== Chlorocebus sabaeus ASH2 like, histone lysine methyltransferase complex subunit (ASH2L) ==

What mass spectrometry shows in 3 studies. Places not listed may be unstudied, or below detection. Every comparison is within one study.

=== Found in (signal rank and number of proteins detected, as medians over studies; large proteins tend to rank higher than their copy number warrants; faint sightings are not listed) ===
• Vero E6 cells (Chlorocebus sabaeus with Severe acute respiratory syndrome coronavirus 2)	rank 1900 of 5200 (2 studies, 1300 to 2400)
• Vero E6 cells	rank 1900 of 5100 (2 studies, 1400 to 2400)
• COS-7 cells	rank 3800 of 7900 (1 study)